Mus musculus Wfdc3 (WAP four-disulfide core domain protein 3) [Q14AE4]

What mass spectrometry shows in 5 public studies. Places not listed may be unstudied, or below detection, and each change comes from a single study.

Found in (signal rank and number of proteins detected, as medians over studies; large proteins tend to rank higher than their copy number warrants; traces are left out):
- prostate	rank 560 of 3100 (2 studies, 430 to 700)
- sperm	rank 1700 of 2700 (1 study)
- full-grown oocytes	rank 2200 of 3400 (1 study)

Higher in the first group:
- postnatal day 10 vs day 5 [oocytes isolated from mouse ovaries]: quantified only in P10 (n=6)
- hormone pellet (8 weeks) vs untreated [prostate tissue of mice]: 4.5x (n=7)